== Rabggta – Geranylgeranyl transferase type-2 subunit alpha, Mus musculus [Q9JHK4] ==

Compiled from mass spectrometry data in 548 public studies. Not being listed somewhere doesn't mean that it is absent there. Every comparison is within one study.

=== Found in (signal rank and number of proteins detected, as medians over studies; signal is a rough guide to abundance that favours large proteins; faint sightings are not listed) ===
thalamus; rank 760 of 8800 (1 study)
ventral tegmental area; rank 530 of 3200 (1 study)
nucleus pulposus; rank 670 of 4300 (1 study)
midbrain; rank 810 of 5100 (1 study)
N9 microglia; rank 940 of 6300 (1 study)
ML-1 cells; rank 1000 of 7000 (1 study)
MII oocytes; rank 920 of 5200 (3 studies, 880 to 1100)
prefrontal cortex; rank 980 of 5600 (4 studies, 790 to 1100)
late 2-cell embryo; rank 960 of 5200 (2 studies, 830 to 1100)
late 1-cell embryo; rank 980 of 5200 (2 studies, 860 to 1100)
cortex; rank 1000 of 5400 (2 studies, 920 to 1100)
activated CD4+ T cells; rank 1000 of 4600 (2 studies, 980 to 1100)
MIN6 cells; rank 1400 of 8300 (1 study)
nucleus accumbens; rank 980 of 3600 (2 studies, 790 to 1200)
striatum; rank 1200 of 5400 (8 studies, middle half 1100 to 1400)
hypothalamus; rank 1300 of 6200 (6 studies, 790 to 2200)
corpus callosum; rank 1200 of 5100 (2 studies, 820 to 1600)
diaphragm; rank 1300 of 6100 (1 study)
hepatocytes; rank 1200 of 5400 (4 studies, 780 to 3700)
muscle; rank 1000 of 3500 (2 studies, 840 to 1100)
right atrium; rank 1300 of 5500 (2 studies, 980 to 1600)
cortical astrocytes; rank 1400 of 6500 (1 study)
reticulocytes; rank 880 of 2500 (1 study)
sciatic nerve; rank 1300 of 5500 (6 studies, 580 to 2800)
NSC-34 cells; rank 1500 of 6300 (1 study)
morula; rank 910 of 2400 (4 studies, 790 to 1000)
peripheral nerve; rank 1000 of 2900 (1 study)
naive CD4+ T cells; rank 1200 of 4200 (2 studies, 1100 to 1200)
embryo; rank 1400 of 5400 (2 studies, 1100 to 1600)
oocytes; rank 1100 of 3700 (3 studies, 1000 to 1400)
rectus femoris muscle; rank 970 of 2700 (1 study)
left atrium; rank 1400 of 5300 (2 studies, 1100 to 1700)
hippocampus; rank 1300 of 4400 (39 studies, middle half 1100 to 1500)
8-cell embryo; rank 850 of 1900 (4 studies, 680 to 1100)
cerebral cortex; rank 1400 of 4800 (14 studies, middle half 1100 to 2200)
brain; rank 1300 of 4700 (44 studies, middle half 1100 to 1600)
4-cell embryo; rank 850 of 1700 (4 studies, 630 to 1200)
mini-oocytes; rank 1600 of 6000 (1 study)
Th2 cells; rank 1800 of 7200 (2 studies, 820 to 2800)
B16-F10 cells; rank 1800 of 7400 (1 study)
full-grown oocytes; rank 1200 of 3200 (2 studies, 1000 to 1400)
RAW264.7 cells; rank 1500 of 5100 (4 studies, 1300 to 3400)
olfactory bulb; rank 1300 of 3600 (3 studies, 850 to 1600)
gastrocnemius muscle; rank 1300 of 3400 (5 studies, 660 to 2000)
neocortex; rank 1600 of 5100 (1 study)
heart left ventricle; rank 1500 of 4600 (4 studies, 790 to 1700)
sperm; rank 1400 of 4200 (3 studies, 890 to 1600)
cardiomyocytes; rank 1400 of 3900 (2 studies, 990 to 1800)
testis; rank 1900 of 7200 (5 studies, 1700 to 3900)
primary neurons; rank 2200 of 9200 (1 study)
adipose tissue; rank 1800 of 6500 (1 study)
lymph node T cells; rank 1900 of 7000 (1 study)
spinal cord; rank 1300 of 3300 (5 studies, 1200 to 2000)
2-cell embryo; rank 990 of 1800 (2 studies, 940 to 1000)
cultured hippocampal neurons; rank 1500 of 4400 (1 study)
hippocampal neurons; rank 2000 of 7300 (2 studies, 1700 to 2300)
right ventricle; rank 1600 of 4900 (3 studies, 890 to 1800)
triceps brachii muscle; rank 1000 of 2000 (1 study)
liver; rank 1700 of 5300 (68 studies, middle half 1500 to 2100)
medial prefrontal cortex; rank 1200 of 2400 (1 study)
lung fibroblasts; rank 2000 of 7100 (1 study)
cerebellum; rank 1800 of 5700 (8 studies, middle half 1400 to 2100)
left ventricle; rank 1700 of 4800 (5 studies, 850 to 1900)
lens fiber cells; rank 1200 of 2300 (1 study)
blastocyst; rank 1800 of 5100 (2 studies, 1300 to 2300)
muscle-tendon junction; rank 1500 of 3400 (1 study)
bone marrow-derived macrophages; rank 2000 of 6200 (8 studies, middle half 1900 to 2000)
neuroblastoma tumor; rank 2300 of 8200 (2 studies, 2200 to 2300)
circle of Willis; rank 1600 of 4000 (1 study)
liver sinusoidal endothelial cells; rank 2000 of 6500 (1 study)
neural retina; rank 2000 of 6200 (2 studies, 1700 to 2300)
brainstem; rank 1800 of 5000 (2 studies, 1700 to 1900)
soleus muscle; rank 1800 of 4800 (5 studies, 1100 to 2400)
MH22a cells; rank 2100 of 6300 (1 study)
B16 cells; rank 1900 of 5600 (1 study)
skeletal muscle; rank 1600 of 3600 (11 studies, middle half 1200 to 1700)
immortalized bone marrow-derived macrophages; rank 1900 of 5100 (3 studies, 1200 to 3400)
distal colon; rank 2000 of 6000 (1 study)
subcutaneous adipose tissue; rank 2100 of 6200 (2 studies, 1300 to 2800)
kidney; rank 1900 of 5500 (22 studies, middle half 1700 to 2200)
cytotoxic T cells; rank 2100 of 6600 (5 studies, 1100 to 3100)
spinal cord macrophages; rank 2400 of 8400 (1 study)
T cells; rank 2300 of 7400 (1 study)
cortico-hippocampal neurons; rank 1600 of 3800 (1 study)
reprogrammed hepatocytes; rank 1600 of 3800 (1 study)
podocytes; rank 2300 of 7400 (1 study)
ovary; rank 2200 of 6900 (2 studies, 1400 to 3100)
pancreas; rank 2300 of 7400 (2 studies, 1900 to 2700)
preosteoclasts; rank 2000 of 5600 (1 study)
skin fibroblasts; rank 2000 of 5400 (1 study)
tenocytes; rank 2100 of 6200 (1 study)
pancreatic cancer organoids; rank 1900 of 5100 (1 study)
bEnd.3 cells; rank 2000 of 5300 (2 studies, 1900 to 2100)
tendon; rank 1700 of 3600 (1 study)
gastruloids; rank 1900 of 5000 (1 study)
glomeruli; rank 2700 of 9700 (1 study)
IMG microglial cells; rank 2400 of 7700 (2 studies)
heart; rank 1900 of 4500 (23 studies, middle half 1600 to 2200)
head; rank 2100 of 5800 (1 study)
retina; rank 1900 of 4500 (10 studies, middle half 1500 to 2500)
astrocytes; rank 2300 of 6800 (2 studies, 2100 to 2500)
dentate gyrus; rank 1700 of 3800 (2 studies, 1700 to 1800)
1-cell embryo; rank 1400 of 2500 (1 study)
lung tumor; rank 2100 of 5500 (1 study)
visceral adipose tissue; rank 2300 of 6300 (2 studies, 1600 to 2900)
spermatocytes; rank 2400 of 7000 (1 study)
embryonic stem cells; rank 2100 of 5100 (22 studies, middle half 1600 to 2500)
frontal cortex; rank 2100 of 5400 (2 studies, 1900 to 2400)
saliva; rank 1500 of 2700 (1 study)
C2C12 cells; rank 2300 of 6100 (2 studies, 2200 to 2300)
proximal colon; rank 2300 of 5900 (1 study)
cortical cultures (Mus musculus with Human alphaherpesvirus 1); rank 1900 of 4100 (1 study)
submandibular gland; rank 1800 of 3900 (1 study)
liver endothelial cells; rank 1900 of 4100 (1 study)
pancreatic islets; rank 2500 of 7200 (4 studies, 1300 to 3200)
somites; rank 2600 of 7500 (1 study)
cortical neurons; rank 2200 of 5500 (7 studies, 1900 to 3400)
blood progenitor cells; rank 2700 of 8300 (1 study)
round spermatids; rank 2300 of 6100 (2 studies, 2300 to 2400)
NIH-3T3 cells; rank 2200 of 5500 (4 studies, 1900 to 2600)
RAW264.7 cells (Mus musculus with Streptococcus suis); rank 1600 of 2800 (1 study)
cortical cultures; rank 2000 of 4200 (1 study)
cortical neurons (Mus musculus with West Nile virus); rank 2100 of 4800 (1 study)
embryonic fibroblasts; rank 2400 of 6400 (16 studies, middle half 2100 to 3500)
CGR8 cells; rank 2400 of 6000 (1 study)
posterior presomitic mesoderm; rank 2600 of 7400 (1 study)
forebrain excitatory neurons; rank 2100 of 4700 (1 study)
oocytes and preimplantation embryos; rank 1600 of 2600 (1 study)
immortalized macrophages; rank 2200 of 4900 (1 study)
splenic red pulp macrophages; rank 2500 of 6400 (1 study)
activated B cells; rank 2800 of 7800 (2 studies, 2700 to 2900)
E0771 cells; rank 2500 of 6000 (1 study)
Hoxb8-derived macrophages; rank 2300 of 5100 (2 studies, 1900 to 2700)
anterior presomitic mesoderm; rank 2800 of 7500 (1 study)
ileum; rank 2500 of 6100 (1 study)
iKras PDAC cells; rank 2300 of 5100 (1 study)
colon; rank 2800 of 7500 (5 studies, 1000 to 4500)
CD8+ T cells; rank 2700 of 7100 (9 studies, middle half 2000 to 3300)
Th17 cells; rank 2500 of 6000 (1 study)
stomach; rank 2800 of 7700 (3 studies, 2700 to 3000)
quadriceps muscle; rank 1800 of 3100 (3 studies, 1400 to 2200)
embryonic cerebral cortex; rank 2600 of 6200 (2 studies, 2400 to 2800)
dorsal root ganglion; rank 2900 of 7900 (3 studies, 1100 to 3400)
muscle satellite cells; rank 1700 of 2700 (1 study)
kidney glomerulus; rank 3100 of 8800 (1 study)
small cell lung cancer cells; rank 2500 of 5700 (1 study)
pluripotent stem cells; rank 2800 of 7000 (1 study)
forebrain; rank 2900 of 7600 (1 study)
jejunum; rank 2500 of 5400 (3 studies, 2200 to 2900)
cultured microglia; rank 2800 of 7000 (1 study)
primary hepatocytes; rank 2400 of 4900 (2 studies, 1600 to 3100)
gonadal white adipocytes; rank 3000 of 7600 (1 study)
granulosa cells; rank 1900 of 3200 (1 study)
hepatoma cells; rank 3200 of 8600 (1 study)
dentate gyrus granule cell layer; rank 2100 of 3700 (1 study)
brown adipose tissue; rank 2500 of 5300 (6 studies, 520 to 2800)
spleen; rank 3000 of 7500 (9 studies, middle half 2600 to 3300)
hippocampal CA pyramidal cell layer; rank 2100 of 3800 (1 study)
kidney tubules; rank 2700 of 6100 (2 studies, 2400 to 2900)
heart infarct border zone; rank 1800 of 2900 (1 study)
microglia; rank 2800 of 6700 (6 studies, 1900 to 3600)
lung; rank 2800 of 6500 (12 studies, middle half 2300 to 3100)
intestinal organoids; rank 2600 of 5300 (2 studies, 2400 to 2700)
gonadal adipose tissue; rank 2800 of 6400 (1 study)
colon (Mus musculus with Citrobacter rodentium); rank 2400 of 4700 (1 study)
lung adenocarcinoma cells; rank 2700 of 5500 (1 study)
LLC cells; rank 2600 of 5500 (1 study)
LM3 cells; rank 2700 of 5800 (1 study)
retinal progenitor cells; rank 2500 of 4700 (1 study)
tibialis anterior muscle; rank 2000 of 3000 (1 study)
paw skin; rank 3000 of 6900 (2 studies, 2800 to 3200)
BV-2 cells; rank 2800 of 6200 (3 studies, 2200 to 3300)
pericytes; rank 2600 of 5000 (1 study)
sublingual gland; rank 2300 of 3900 (1 study)
AML12 cells; rank 2300 of 4100 (3 studies, 2200 to 2400)
activated splenocytes; rank 2600 of 5000 (1 study)
mIMCD-3 cells; rank 2600 of 5100 (2 studies)
bone marrow neutrophils; rank 2400 of 4200 (1 study)
neural stem cells; rank 2900 of 6000 (2 studies, 1700 to 4100)
spermatogonia; rank 3200 of 7300 (1 study)
CD4+ T cells; rank 3100 of 7100 (6 studies, 2400 to 4300)
Paneth cells (Mus musculus with Salmonella enterica); rank 2500 of 4600 (1 study)
thoracic aorta; rank 3400 of 7900 (1 study)
inhibitory forebrain neurons; rank 2300 of 3800 (1 study)
peritoneal macrophages; rank 3100 of 6800 (1 study)
lung neutrophils; rank 2500 of 4200 (1 study)
Paneth cells; rank 2600 of 4600 (1 study)
subcutaneous white adipose tissue; rank 3000 of 6100 (3 studies, 2600 to 3300)
large intestine; rank 3300 of 7300 (1 study)
thymus; rank 3500 of 7900 (2 studies, 3300 to 3600)
primary myoblasts; rank 3000 of 6000 (1 study)
MEF cells; rank 2800 of 5100 (1 study)
Ba/F3 cells; rank 2900 of 5300 (2 studies, 2500 to 3200)
colon epithelial cells; rank 3300 of 6800 (3 studies, 1900 to 3900)
preCFU-E bone marrow progenitors; rank 2600 of 4400 (1 study)
spleen T cells; rank 2300 of 3300 (1 study)
epididymal white adipose tissue; rank 2900 of 5500 (4 studies, 2800 to 3400)
MutuDC cells; rank 3200 of 6400 (1 study)
small intestine; rank 3100 of 6000 (2 studies)
brain endothelial cells; rank 3400 of 7200 (1 study)
C2C12 myotubes; rank 2400 of 3600 (3 studies, 1500 to 3800)
T-cell blasts; rank 2600 of 4100 (1 study)
embryo head; rank 3500 of 7400 (1 study)
glomerulus; rank 3000 of 5100 (2 studies, 2600 to 3400)
spinal cord neural stem cells; rank 3100 of 5400 (1 study)
spleen B cells; rank 3200 of 5900 (2 studies, 3000 to 3500)
natural killer cells; rank 2900 of 4600 (2 studies, 2700 to 3100)
Neuro-2a cells; rank 3600 of 7200 (2 studies, 2300 to 5000)
AML cells; rank 3200 of 5600 (1 study)
bone marrow; rank 3800 of 7600 (2 studies, 3500 to 4100)
Hoxb8 progenitor cells; rank 3000 of 4800 (1 study)
peritoneal exudate cells; rank 3000 of 4700 (1 study)
macrophages; rank 3200 of 5500 (2 studies, 3000 to 3500)
Hepa 1-6 cells; rank 4000 of 7800 (1 study)
cancer-associated fibroblasts; rank 3400 of 5500 (1 study)
B cells; rank 3800 of 6800 (2 studies, 3700 to 3800)
peritoneal mast cells; rank 3100 of 4700 (1 study)
intestine; rank 4100 of 7800 (2 studies, 4000 to 4200)
γδT17 cells; rank 3600 of 6100 (1 study)
spinal cord stem cell cultures; rank 3300 of 4900 (1 study)
intestinal epithelial cells; rank 4000 of 7300 (1 study)
pancreatic epithelial cells; rank 3500 of 5400 (1 study)
fibroblasts; rank 4400 of 7900 (1 study)
muscle stem cells; rank 4100 of 6900 (1 study)
hippocampal graft (Homo sapiens with Mus musculus); rank 4400 of 7600 (1 study)
mast cells; rank 4100 of 6600 (1 study)
pancreatic cancer cells; rank 4500 of 7100 (1 study)
hematopoietic progenitor cells; rank 4500 of 6600 (1 study)

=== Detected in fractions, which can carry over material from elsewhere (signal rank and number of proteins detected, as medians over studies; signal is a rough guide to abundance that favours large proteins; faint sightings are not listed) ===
gastrocnemius muscle, soluble fraction; rank 580 of 4300 (1 study)
cerebral cortex, synaptoneurosomes; rank 1200 of 8600 (1 study)
hippocampus, cytosol; rank 1200 of 7800 (1 study)
heart left ventricle, soluble fraction; rank 890 of 3800 (1 study)
cerebral cortex, cytosol; rank 1300 of 8200 (1 study)
hippocampus, synaptosomes; rank 1100 of 4900 (2 studies, 940 to 1300)
liver, cytoplasm; rank 1500 of 6600 (1 study)
stem cells, chromatin; rank 1200 of 4300 (1 study)
cortical neuron neurites, neurites; rank 1300 of 4500 (1 study)
striatum, synaptosomes; rank 2000 of 7800 (1 study)
cerebral cortex, synaptosomes; rank 1800 of 6400 (2 studies, 1400 to 2300)
bone marrow, cytoplasm; rank 2000 of 7300 (1 study)
C2C12 cells, cytoplasm; rank 2000 of 6900 (1 study)

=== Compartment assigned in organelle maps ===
cytosol; E14TG2a cells
cytoplasm; liver

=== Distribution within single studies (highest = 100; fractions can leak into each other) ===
brain 100, skeletal muscle 86, heart 64, kidney 44, down to bone marrow 26
sciatic nerve 100, dorsal spinal cord 44, paw skin 14, dorsal root ganglion 12
fractions of neural stem cells: cytosol 100, whole 51, nucleus 12
fractions of 4T1 cells: large extracellular vesicles 100, 2800 g pellet 96, small extracellular vesicles 39, blebbisomes 34, down to motile vesicles 21

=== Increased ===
primary B cells from mouse lymph nodes, activated in culture; LPS + IL-4 stimulation vs naive: 2.7-fold (n=3)
CD19+ B cells sorted from lymph nodes of adult C57BL/6 mice; LPS and IL-4 (24 h) vs naive: 1.6-fold (n=3)
splenic CD23+ B cells from mice, purified and stimulated in vitro; TLR9 ligand added vs none, in wild-type B cells stimulated with anti-IgM and anti-CD40: 1.6-fold (n=4)
splenic CD23+ B cells from mice, purified and stimulated in vitro; TLR9 ligand added vs none, in Rock1 knockout B cells stimulated with anti-IgM and anti-CD40: 1.5-fold (n=4)
B cells purified from lymph nodes of adult C57BL/6 mice; anti-IgM + anti-CD40 (40 h) vs naive: 1.6-fold (n=3)
sorted CD45-intermediate B220-intermediate IgM-negative pro- and pre-B cell precursors from bone marrow of mice; leukemia with heterozygous mutant IL7R vs control pro/pre-B cells: quantified only in IL7R het leukemia (n=3)
CD8 T cells from spleen of mice; Ant2 knockout vs wild type: quantified only in Ant2 knockout (n=5)
CD8+ T cells from wild-type mice; CD3/CD28 stimulation for 48 h vs not stimulated, Foxk1 knockout: 1.6-fold (n=4)
mouse embryonic fibroblasts and early iPSC colonies during reprogramming with Yamanaka factors; day 3 vs day 0 of reprogramming, wild-type: 4.5-fold (n=3)
mouse embryonic fibroblasts and early iPSC colonies during reprogramming with Yamanaka factors; day 3 vs day 0 of reprogramming, CYLD-deficient: 2.7-fold (n=3)
immortalized mouse macrophages with CRISPR MARCKS knockout; LPS (24 h) vs untreated, in MARCKS knockout cells: 1.6-fold (n=3)
inguinal white adipose tissue of adult male C57BL/6J mice; high-fat diet-induced obesity vs chow-fed control: 1.7-fold (n=5)
kidney of C57BL/6J mice; 4 weeks vs 1 week of age: 1.9-fold (n=10)
cytoplasmic fraction of livers from 3-month-old C57BL/6 mice; hepatocyte-specific Atg7 knockout vs control: 1.6-fold
whole lung of C57BL/6 mice; old (24 months) vs young (3 months): quantified only in old (n=4)
mouse macrophages in culture; Neisseria OMVs (50 µg/mL, 24 h) vs PBS: 2-fold (n=3)
cultured primary mouse mast cells; IgE, IL-4 and IL-33 vs untreated: 1.7-fold (n=4)
allograft tumors of mouse melanoma cells grown in C57BL/6 mice; Ndufs4 knockout vs non-targeting control: 1.3-fold (n=4)
mouse NIH-3T3 fibroblasts; valinomycin vs vehicle: 3.5-fold (n=3)
oocytes isolated from mouse ovaries; postnatal day 15 vs day 10: 1.5-fold (n=6)
pancreatic islets of female mice; beta-cell Vps41 knockout vs floxed control: 1.6-fold (n=3)
primary hepatocytes isolated from liver of adult male C57BL/6NTac mice and 2D-cultured vs liver of adult male C57BL/6NTac mice; 24 h 2D culture of primary hepatocytes vs whole liver: 2.5-fold (n=8)
visceral white adipose tissue of adult male C57BL/6 mice; high-fat diet in low responders vs control diet: 1.6-fold (n=6)

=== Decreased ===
blastocysts from C57BL/6J female x PWK/PhJ male mice, cultured in vitro from 8-cell embryos vs full-grown oocytes of C57BL/6J female mice; blastocyst vs full-grown oocyte: 2.1-fold (n=2)
brain of mice; aged vs postnatal day 25: 2.4-fold (n=3)
EpCAM+ colonic epithelial cells sorted from distal colon of C57BL/6 mice; wild-type C. rodentium-attached cells (6 dpi) vs uninfected: 1.4-fold (n=3)
EpCAM+ colonic epithelial cells sorted from distal colon of C57BL/6 mice; CRM12 C. rodentium-attached cells (6 dpi) vs uninfected: 1.5-fold (n=3)
mouse embryonic fibroblasts and early iPSC colonies during reprogramming with Yamanaka factors; CYLD-deficient vs wild-type, day 3 of reprogramming: 2.5-fold (n=3)
mouse embryonic fibroblasts and early iPSC colonies during reprogramming with Yamanaka factors; CYLD-deficient vs wild-type, day 4 of reprogramming: 2.6-fold (n=3)
immortalized mouse embryonic fibroblasts; Clpp knockout vs control, both with non-targeting siRNA: 1.7-fold (n=3)
gastrocnemius muscle of adult male mice; COX10 knockout vs wild type: 1.7-fold (n=3)
mouse embryonic stem cell-derived gastruloids; 48 h vs 0 h: 1.6-fold (n=3)
mouse embryonic stem cell-derived gastruloids; 72 h vs 0 h: 1.7-fold (n=3)
mouse embryonic stem cell-derived gastruloids; 96 h vs 0 h: 2.1-fold (n=3)
mouse embryonic stem cell-derived gastruloids; 120 h vs 0 h: 2.1-fold (n=3)
kidney of adult mice; unilateral ureteral obstruction vs sham operation: 2.3-fold (n=5)
oocyte-like cells (mini-oocytes) induced in culture from mouse embryonic stem cells vs fully grown oocytes collected from ovaries of mice; 4F mini-oocytes (day 21) vs in vivo fully grown oocytes: 1.9-fold (n=3)
oocyte-like cells (mini-oocytes) induced in culture from mouse embryonic stem cells vs fully grown oocytes collected from ovaries of mice; 8F mini-oocytes (day 21) vs in vivo fully grown oocytes: 1.5-fold (n=3)
right ventricle of mice; Pkp2 conditional knockout vs control: 1.4-fold (n=5)

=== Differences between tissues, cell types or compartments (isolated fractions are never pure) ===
extracellular vesicles from mouse 4T1 breast cancer cells; MoVes vs small EVs: 1.6-fold lower (n=3)
extracellular vesicles from mouse 4T1 breast cancer cells; MoVes vs large EVs: 5.4-fold lower (n=3)
Mus musculus; brain capillary fraction vs whole brain lysate: 5-fold lower (n=4)
Mus musculus; isolated brain endothelial cells vs full brain tissue: 14-fold lower (n=4)
Mus musculus; dorsal spinal cord vs dorsal root ganglia: 3.5-fold higher (n=6)
Mus musculus; kidney vs brain: 1.6-fold lower (n=2)
Mus musculus; liver vs brain: 1.5-fold lower (n=2)
Mus musculus nuclear extract; lung vs liver, ZT7: 2.3-fold lower (n=3)
Mus musculus nuclear extract; lung vs liver, ZT10: 3.8-fold lower (n=3)
mouse neural stem cells; nucleus vs whole cell input: 4.1-fold lower (n=4)
mouse neural stem cells; nucleus vs cytosol: 8-fold lower (n=4)
Mus musculus; pDC vs cDC2: 1.8-fold lower (n=4)
Mus musculus; preCFU-E vs preMegE, both wild type: 1.7-fold higher (n=3)

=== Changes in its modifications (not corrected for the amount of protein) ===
S10 phosphorylation (Q9JHK4): hippocampus of adult male C57BL/6N mice; pilocarpine-induced status epilepticus vs mock treatment, both 4 h after, diazepam given to both: 2.5-fold higher (n=4)